**Proteins captured by a biotinylated mitoxantrone probe versus an inactive control probe in lysates of BRCA1-corrected human UWB1.289 ovarian cancer cells**

Mitoxantrone is a DNA-intercalating topoisomerase II poison used against leukaemias and prostate cancer. To map the proteins it engages, a biotinylated mitoxantrone probe was incubated with lysates of UWB1.289 ovarian carcinoma cells in which BRCA1 function has been restored, then captured on streptavidin beads. A structurally related negative-control probe served as the comparison, so that proteins sticking to the biotin-linker scaffold or to the beads are discounted. Captured proteins were identified and compared by spectral counting.

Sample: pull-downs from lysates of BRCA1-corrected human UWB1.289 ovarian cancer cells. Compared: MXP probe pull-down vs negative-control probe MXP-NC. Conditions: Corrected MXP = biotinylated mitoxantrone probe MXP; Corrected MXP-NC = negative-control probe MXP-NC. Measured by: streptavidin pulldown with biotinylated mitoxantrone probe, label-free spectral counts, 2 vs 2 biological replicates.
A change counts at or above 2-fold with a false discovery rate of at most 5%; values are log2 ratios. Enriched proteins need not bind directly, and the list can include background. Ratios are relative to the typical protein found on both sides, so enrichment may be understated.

Of 1159 proteins tested, 98 were enriched.

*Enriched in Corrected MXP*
Symbol,Name,Log2 ratio,Same direction in
RPL21,Large ribosomal subunit protein eL21,+5.4,2/2
YBX3,Y-box-binding protein 3,+4.9,2/2
NOLC1,Nucleolar and coiled-body phosphoprotein 1,+3.8,2/2
RPL27,Large ribosomal subunit protein eL27,+3.5,2/2
RPL13,Large ribosomal subunit protein eL13,+3.0,2/2
RPL26,Large ribosomal subunit protein uL24,+2.8,2/2
H1-5,Histone H1.5,+2.7,2/2
RPL14,Large ribosomal subunit protein eL14,+2.7,2/2
RPL7A,Large ribosomal subunit protein eL8,+2.7,2/2
RPS14,Small ribosomal subunit protein uS11,+2.7,2/2
RPL28,Large ribosomal subunit protein eL28,+2.6,2/2
RPL12,Large ribosomal subunit protein uL11,+2.6,2/2

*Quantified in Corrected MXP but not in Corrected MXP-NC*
Gene name,Protein,Replicates detected
STAU1,Double-stranded RNA-binding protein Staufen homolog 1,2/2
IGF2BP1,Insulin-like growth factor 2 mRNA-binding protein 1,2/2
PRRC2C,Protein PRRC2C,2/2
ALYREF,THO complex subunit 4,2/2
HP1BP3,Heterochromatin protein 1-binding protein 3,2/2
HNRNPC,Heterogeneous nuclear ribonucleoproteins C1/C2,2/2
RBM34,RNA-binding protein 34,2/2
RBMX,"RNA-binding motif protein, X chromosome",2/2
TCOF1,Treacle protein,2/2
SRFBP1,Serum response factor-binding protein 1,2/2
NOP2,28S rRNA (cytosine(4447)-C(5))-methyltransferase,2/2
ILF3,Interleukin enhancer-binding factor 3,2/2
RBM28,RNA-binding protein 28,2/2
SF3B2,Splicing factor 3B subunit 2,2/2
RPL32,Large ribosomal subunit protein eL32,2/2
PRKRA,Protein activator of interferon induced protein kinase EIF2AK2,2/2
RPL10A,Large ribosomal subunit protein uL1,2/2
LIMA1,LIM domain and actin-binding protein 1,2/2
HNRNPA0,Heterogeneous nuclear ribonucleoprotein A0,2/2
POLR1G,DNA-directed RNA polymerase I subunit RPA34,2/2
RPL36,Large ribosomal subunit protein eL36,2/2
IGF2BP3,Insulin-like growth factor 2 mRNA-binding protein 3,2/2
RALY,RNA-binding protein Raly,2/2
MKI67,Proliferation marker protein Ki-67,2/2
RPS12,Small ribosomal subunit protein eS12,2/2
H1-10,Histone H1.10,2/2
RPLP2,Large ribosomal subunit protein P2,2/2
MRPL11,Large ribosomal subunit protein uL11m,2/2
PRRC2A,Protein PRRC2A,2/2
MAP4,Microtubule-associated protein 4,2/2
CCDC137,Coiled-coil domain-containing protein 137,2/2
CHTOP,Chromatin target of PRMT1 protein,2/2
FBL,rRNA 2'-O-methyltransferase fibrillarin,2/2
NOP10,H/ACA ribonucleoprotein complex subunit 3,2/2
RPS28,Small ribosomal subunit protein eS28,2/2
NUSAP1,Nucleolar and spindle-associated protein 1,2/2
SRRM2,Serine/arginine repetitive matrix protein 2,2/2
MYBBP1A,Myb-binding protein 1A,2/2
DEK,Protein DEK,2/2
PSIP1,PC4 and SFRS1-interacting protein,2/2
EIF2S2,Eukaryotic translation initiation factor 2 subunit 2,2/2
STAU2,Double-stranded RNA-binding protein Staufen homolog 2,2/2
REXO4,RNA exonuclease 4,2/2
RPS2,Small ribosomal subunit protein uS5,2/2
ZNF346,Zinc finger protein 346,2/2
MRPS28,Small ribosomal subunit protein bS1m,2/2
RRS1,Ribosome biogenesis regulatory protein homolog,2/2
NHP2,H/ACA ribonucleoprotein complex subunit 2,2/2
SUB1,Activated RNA polymerase II transcriptional coactivator p15,2/2
RBMS2,"RNA-binding motif, single-stranded-interacting protein 2",2/2
RPL5,Large ribosomal subunit protein uL18,2/2
H1-1,Histone H1.1,2/2
PGAM5,"Serine/threonine-protein phosphatase PGAM5, mitochondrial",2/2
NOP16,Nucleolar protein 16,2/2
DDX18,ATP-dependent RNA helicase DDX18,2/2
MRPS18A,Large ribosomal subunit protein mL66,2/2
ILF2,Interleukin enhancer-binding factor 2,2/2
MYL6,Myosin light polypeptide 6,2/2
ZC2HC1A,Zinc finger C2HC domain-containing protein 1A,2/2
ZC3H18,Zinc finger CCCH domain-containing protein 18,2/2
NUMA1,Nuclear mitotic apparatus protein 1,2/2
RSL1D1,Ribosomal L1 domain-containing protein 1,2/2
PHF6,PHD finger protein 6,2/2
FYTTD1,UAP56-interacting factor,2/2
RPL26L1,Ribosomal protein uL24-like,2/2
CUSTOS,Protein CUSTOS,2/2
HNRNPA3,Heterogeneous nuclear ribonucleoprotein A3,2/2
PTBP1,Polypyrimidine tract-binding protein 1,2/2
UTP14A,U3 small nucleolar RNA-associated protein 14 homolog A,2/2
PYM1,Partner of Y14 and mago,2/2
RBMS1,"RNA-binding motif, single-stranded-interacting protein 1",2/2
NSD2,Histone-lysine N-methyltransferase NSD2,2/2
PCNP,PEST proteolytic signal-containing nuclear protein,2/2
H1-0,Histone H1.0,2/2
GATAD2A,Transcriptional repressor p66-alpha,2/2
MACROH2A1,Core histone macro-H2A.1,2/2
WDR74,WD repeat-containing protein 74,2/2
CRISPLD1,Cysteine-rich secretory protein LCCL domain-containing 1,2/2
RRP1B,Ribosomal RNA processing protein 1 homolog B,2/2
WDR5,WD repeat-containing protein 5,2/2
LSM14B,LSM family member 14B,2/2
EIF6,Eukaryotic translation initiation factor 6,2/2
SDAD1,Protein SDA1 homolog,2/2
DNTTIP2,Deoxynucleotidyltransferase terminal-interacting protein 2,2/2
MRPL18,Large ribosomal subunit protein uL18m,2/2
NOL7,U3 small nucleolar RNA-associated protein NOL7,2/2

The probe-specific set is rich in ribosomal proteins from both subunits, for example eL21, eL27, uL24 and uS11. It also includes nucleolar rRNA-processing factors such as NOLC1, NOP2, RRP1B and TCOF1, along with linker histone H1.5, the double-stranded RNA-binding proteins ILF3 and STAU1, and ILF3's partner ILF2. Because mitoxantrone binds DNA and RNA, part of this enrichment may reflect nucleic-acid-bridged complexes rather than direct drug-protein contacts.